Tb927.7.2510 (endoplasmatic reticulum retrieval protein, putative) in Trypanosoma brucei [Tb927.7.2510:mRNA-p1]

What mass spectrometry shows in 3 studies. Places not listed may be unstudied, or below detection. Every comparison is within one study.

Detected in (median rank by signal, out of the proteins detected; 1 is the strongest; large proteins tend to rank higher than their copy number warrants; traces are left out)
- cultured cells	no. 1200 of 3000 (2 studies, 740 to 1700)
- bloodstream form	no. 2100 of 3900 (1 study)

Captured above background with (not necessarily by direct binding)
- CARP3-BirA* proximity labelling vs control, in streptavidin pull-downs from Trypanosoma brucei bloodstream forms: quantified only in CARP3-BirA* (n=3)